# PF3D7_1356400 (Phosphatase 2A regulatory subunit-related protein, putative) in Plasmodium falciparum

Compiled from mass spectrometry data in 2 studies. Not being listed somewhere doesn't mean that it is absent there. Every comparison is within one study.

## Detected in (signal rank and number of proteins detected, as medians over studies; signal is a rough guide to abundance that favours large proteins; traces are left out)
- gametocytes; no. 650 of 4300 (1 study)
- cultured cells; no. 2700 of 4100 (1 study)

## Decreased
- GD1 knockout vs wild type, day 3 [Plasmodium falciparum gametocytes in cultured human red blood cells]: 1.8x (n=5)
- GD1 knockout vs wild type, day 5 [Plasmodium falciparum gametocytes in cultured human red blood cells]: 1.7x (n=5)

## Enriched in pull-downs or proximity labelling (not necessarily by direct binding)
- SPM3-BirA*-GFP pull-down vs parental control pull-down [streptavidin pull-downs from Plasmodium falciparum 3D7-iGP stage III gametocytes grown in human erythrocytes]: 2.5x (n=3)